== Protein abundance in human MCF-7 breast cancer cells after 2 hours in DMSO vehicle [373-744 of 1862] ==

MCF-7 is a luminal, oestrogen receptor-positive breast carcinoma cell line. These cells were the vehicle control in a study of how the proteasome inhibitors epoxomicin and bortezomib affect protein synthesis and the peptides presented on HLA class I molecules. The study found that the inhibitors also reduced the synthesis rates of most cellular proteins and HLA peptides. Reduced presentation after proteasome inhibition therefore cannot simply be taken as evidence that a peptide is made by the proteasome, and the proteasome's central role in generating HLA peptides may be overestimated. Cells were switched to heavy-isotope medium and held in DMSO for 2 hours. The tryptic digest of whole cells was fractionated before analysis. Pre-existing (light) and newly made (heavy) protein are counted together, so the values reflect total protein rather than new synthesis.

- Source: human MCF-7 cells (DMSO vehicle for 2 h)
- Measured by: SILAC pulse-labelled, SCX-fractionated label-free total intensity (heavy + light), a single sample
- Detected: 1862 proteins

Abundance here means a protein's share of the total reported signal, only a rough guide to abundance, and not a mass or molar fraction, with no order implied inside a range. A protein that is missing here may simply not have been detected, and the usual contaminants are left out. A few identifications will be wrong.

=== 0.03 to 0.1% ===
- A6NL28 – Putative tropomyosin alpha-3 chain-like protein
- ADH5 [P11766]
- AHSA1 [O95433]
- ALDOC [P09972]
- ANXA7 [P20073]
- AP1B1 [Q10567]
- APEX1 [P27695]
- ARCN1 [P48444]
- BOLA2 [Q9H3K6]
- CBR1 [P16152]
- CBX3 [Q13185]
- CDK1 [P06493]
- CMBL [Q96DG6]
- CNDP2 [Q96KP4]
- CNPY2 [Q9Y2B0]
- COPE [O14579]
- CRABP1 [P29762]
- CSDE1 [O75534]
- CTNNA1 [P35221]
- CTPS1 [P17812]
- DHX15 [O43143]
- DNAJA2 [O60884]
- DSTN [P60981]
- DUT [P33316]
- DYNLL2 [Q96FJ2]
- ECHS1 [P30084]
- EIF3A [Q14152]
- EIF3I [Q13347]
- EIF4H [Q15056]
- EIF6 [P56537]
- FDPS [P14324]
- FKBP3 [Q00688]
- FUBP1 [Q96AE4]
- GART [P22102]
- GCN1 [Q92616]
- GMPS [P49915]
- GSPT1/GSPT2 [P15170]
- GSTZ1 [O43708]
- H1-2 [P16403]
- H2AZ1/H2AZ2 [P0C0S5]
- HADHA [P40939]
- HEBP2 [Q9Y5Z4]
- HMGB2 [P26583]
- HNRNPAB [Q99729]
- HNRNPF [P52597]
- HSD17B10 [Q99714]
- HSP90AB2P [Q58FF8]
- HSPH1 [Q92598]
- IDH2 [P48735]
- IPO5 [O00410]
- IPO7 [O95373]
- ISOC1 [Q96CN7]
- JPT2 [Q9H910]
- KHSRP [Q92945]
- KPNA2 [P52292]
- LRPPRC [P42704]
- LXN [Q9BS40]
- MAT2A [P31153]
- MCM2 [P49736]
- MCM3 [P25205]
- MCM5 [P33992]
- MCM7 [P33993]
- MYDGF [Q969H8]
- NUDT5 [Q9UKK9]
- NUTF2 [P61970]
- PFKP [Q01813]
- PHPT1 [Q9NRX4]
- PKIB [Q9C010]
- PKP3 [Q9Y446]
- PPM1G [O15355]
- PPP2CA [P67775]
- PRPS2 [P11908]
- PSAP [P07602]
- PSMA1 [P25786]
- PSMA4 [P25789]
- PSMB1 [P20618]
- PSMB2 [P49721]
- PSMC1 [P62191]
- PSMC2 [P35998]
- PSMC3 [P17980]
- PSMC5 [P62195]
- PSMD1 [Q99460]
- PSMD10 [O75832]
- PSMD11 [O00231]
- PSMD13 [Q9UNM6]
- PSMD3 [O43242]
- PSMD4 [P55036]
- PYGB [P11216]
- RAB1B/RAB1C [Q9H0U4]
- RAD23B [P54727]
- RBBP4 [Q09028]
- RPL14 [P50914]
- RPL18A [Q02543]
- RPL24 [P83731]
- RPL28 [P46779]
- RPL29 [P47914]
- RPL31 [P62899]
- RPL38 [P63173]
- RPS13 [P62277]
- RPS24 [P62847]
- RPS9 [P46781]
- RUVBL2 [Q9Y230]
- S100A13 [Q99584]
- SEPTIN9 [Q9UHD8]
- SF3B2 [Q13435]
- SNRNP200 [O75643]
- SNRPE [P62304]
- SPTBN1 [Q01082]
- SRSF7 [Q16629]
- ST13/ST13P4/ST13P5 [P50502]
- SUMO2 [P61956]
- TARS1 [P26639]
- TFF1 [P04155]
- TFF3 [Q07654]
- TUFM [P49411]
- TXNDC5 [Q8NBS9]
- TXNL1 [O43396]
- UGP2 [Q16851]
- UPF1 [Q92900]
- USP5 [P45974]
- VPS35 [Q96QK1]
- XPO1 [O14980]
- YARS1 [P54577]

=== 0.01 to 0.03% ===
- ABCE1 [P61221]
- ABCF1 [Q8NE71]
- ABHD14B [Q96IU4]
- ACO2 [Q99798]
- ACOT7 [O00154]
- ACTR1A [P61163]
- ACTR2 [P61160]
- ADRM1 [Q16186]
- AIMP1 [Q12904]
- AKR1A1 [P14550]
- ALDH18A1 [P54886]
- ALDH7A1 [P49419]
- ALDH9A1 [P49189]
- ALYREF [Q86V81]
- ANKHD1/ANKRD17 [Q8IWZ3]
- ANP32A [P39687]
- ANXA6 [P08133]
- AP1G1 [O43747]
- AP2A1 [O95782]
- ARF4 [P18085]
- ARHGAP1 [Q07960]
- ARL3 [P36405]
- ARMT1 [Q9H993]
- ARPC1B [O15143]
- ARPC3 [O15145]
- ARPC4 [P59998]
- ARPP19 [P56211]
- ATOX1 [O00244]
- ATP1A1 [P05023]
- ATP5F1D [P30049]
- ATP5PF [P18859]
- ATP5PO [P48047]
- ATP6V1A [P38606]
- ATP6V1G1 [O75348]
- B2M [P61769]
- BLVRA [P53004]
- BTF3 [P20290]
- BUB3 [O43684]
- CANX [P27824]
- CAPN1 [P07384]
- CARHSP1 [Q9Y2V2]
- CCAR2 [Q8N163]
- CD9 [P21926]
- CDKN1A [P38936]
- CDV3 [Q9UKY7]
- CLTA [P09496]
- CNBP [P62633]
- COPZ1 [P61923]
- CORO1B [Q9BR76]
- CPSF6 [Q16630]
- CS [O75390]
- CSRP1 [P21291]
- CTPS2 [Q9NRF8]
- CZIB [Q9NWV4]
- DCTN2 [Q13561]
- DCTPP1 [Q9H773]
- DDX17 [Q92841]
- DDX21 [Q9NR30]
- DIAPH1 [O60610]
- DNAJA1 [P31689]
- DNAJB1 [P25685]
- DNAJC9 [Q8WXX5]
- DNPEP [Q9ULA0]
- DYNLL1 [P63167]
- DYNLRB1 [Q9NP97]
- ECH1 [Q13011]
- ECI1 [P42126]
- EDF1 [O60869]
- EIF2A [Q9BY44]
- EIF3C [Q99613]
- EIF3E [P60228]
- EIF5 [P55010]
- ELOC [Q15369]
- ENSA [O43768]
- ESYT1 [Q9BSJ8]
- ETF1 [P62495]
- ETFA [P13804]
- ETFB [P38117]
- EWSR1 [Q01844]
- FARSA [Q9Y285]
- FBL [P22087]
- FEN1 [P39748]
- FIS1 [Q9Y3D6]
- FKBP1A [P62942]
- G3BP1 [Q13283]
- G3BP2 [Q9UN86]
- GDI1 [P31150]
- GET3 [O43681]
- GLUD1/GLUD2 [P00367]
- GNAS [Q5JWF2]
- GNB1 [P62873]
- GRB2 [P62993]
- GRHPR [Q9UBQ7]
- GSN [P06396]
- GSR [P00390]
- GTF2I [P78347]
- H1-5 [P16401]
- HARS1 [P12081]
- HEATR6 [Q6AI08]
- HINT1 [P49773]
- HMGB3 [O15347]
- HNRNPA0 [Q13151]
- HNRNPH2 [P55795]
- HNRNPH3 [P31942]
- HNRNPUL1 [Q9BUJ2]
- HSD17B4 [P51659]
- IPO9 [Q96P70]
- KHDRBS1 [Q07666]
- KYNU [Q16719]
- LAMTOR5 [O43504]
- LAP3 [P28838]
- LARS1 [Q9P2J5]
- LUC7L2 [Q9Y383]
- MAGOH [P61326]
- MAP2K2 [P36507]
- MAP4 [P27816]
- MAPRE1 [Q15691]
- MVD [P53602]
- MYG1 [Q9HB07]
- MYL3/MYL1 [P08590]
- NAP1L4 [Q99733]
- NARS1 [O43776]
- NASP [P49321]
- NAT10 [Q9H0A0]
- NEDD8 [Q15843]
- NIT2 [Q9NQR4]
- NMD3 [Q96D46]
- NSUN2 [Q08J23]
- NT5DC1 [Q5TFE4]
- NUCB2 [P80303]
- NUDC [Q9Y266]
- NUDT21 [O43809]
- OAT [P04181]
- OTULIN [Q96BN8]
- PABPN1 [Q86U42]
- PAFAH1B2 [P68402]
- PAFAH1B3 [Q15102]
- PAK2 [Q13177]
- PARP1 [P09874]
- PCK2 [Q16822]
- PCMT1 [P22061]
- PDCD5 [O14737]
- PDXK [O00764]
- PFDN2 [Q9UHV9]
- PFDN5 [Q99471]
- PFDN6 [O15212]
- PFN2 [P35080]
- PGM1 [P36871]
- PHB1 [P35232]
- PHB2 [Q99623]
- PIR [O00625]
- PLIN3 [O60664]
- POLE3 [Q9NRF9]
- PPP1CB [P62140]
- PPP1R2/PPP1R2B [P41236]
- PPP3CA [Q08209]
- PRDX4 [Q13162]
- PRMT5 [O14744]
- PRPF8 [Q6P2Q9]
- PSMA3 [P25788]
- PSMB4 [P28070]
- PSMB6 [P28072]
- PSMB7 [Q99436]
- PSMC4 [P43686]
- PSPC1 [Q8WXF1]
- PTPA [Q15257]
- PTPRF [P10586]
- PUF60 [Q9UHX1]
- RAB14 [P61106]
- RAB7A [P51149]
- RANGAP1 [P46060]
- RIDA [P52758]
- RNPEP [Q9H4A4]
- RO60 [P10155]
- RPA3 [P35244]
- RPL13A [P40429]
- RPL15 [P61313]
- RPL26L1 [Q9UNX3]
- RPL35 [P42766]
- RPL36 [Q9Y3U8]
- RPL36A/RPL36AL [P83881]
- RPN1 [P04843]
- RPRD1B [Q9NQG5]
- RPS15 [P62841]
- RPS26/RPS26P11 [P62854]
- RPS6KB1 [P23443]
- RRM1 [P23921]
- RTCB [Q9Y3I0]
- RTRAF [Q9Y224]
- S100A14 [Q9HCY8]
- SAE1 [Q9UBE0]
- SAR1A [Q9NR31]
- SCFD1 [Q8WVM8]
- SEC23B [Q15437]
- SEC31A [O94979]
- SEPTIN11 [Q9NVA2]
- SEPTIN2 [Q15019]
- SEPTIN7 [Q16181]
- SERPINB6 [P35237]
- SERPINH1 [P50454]
- SF3A1 [Q15459]
- SF3B5 [Q9BWJ5]
- SH3BGRL3 [Q9H299]
- SH3GLB2 [Q9NR46]
- SHMT2 [P34897]
- SKP1 [P63208]
- SLC25A5 [P05141]
- SLC7A5 [Q01650]
- SNRNP70 [P08621]
- SNRPA [P09012]
- SNRPA1 [P09661]
- SNRPB/SNRPN [P14678]
- SORD [Q00796]
- SPR [P35270]
- SRM [P19623]
- SRP14 [P37108]
- SRRM2 [Q9UQ35]
- SRSF1 [Q07955]
- SRSF10 [O75494]
- SRSF9 [Q13242]
- SSBP1 [Q04837]
- SUB1 [P53999]
- SUPT16H [Q9Y5B9]
- TARDBP [Q13148]
- TLN1 [Q9Y490]
- TMPO [P42166]
- TPD52 [P55327]
- TRA2B [P62995]
- TRAP1 [Q12931]
- TRIM25 [Q14258]
- TSTD1 [Q8NFU3]
- TUBB2B/TUBB2A [Q9BVA1]
- TUBB6 [Q9BUF5]
- TWF1 [Q12792]
- U2AF1/U2AF1L4 [Q01081]
- U2AF2 [P26368]
- UBA2 [Q9UBT2]
- UBAP2L [Q14157]
- UBE2C [O00762]
- UBQLN1 [Q9UMX0]
- UFM1 [P61960]
- UGDH [O60701]
- USP14 [P54578]
- USP7 [Q93009]
- USP9X/USP9Y [Q93008]
- VARS1 [P26640]
- VCL [P18206]
- WDR1 [O75083]
- ZNF207 [O43670]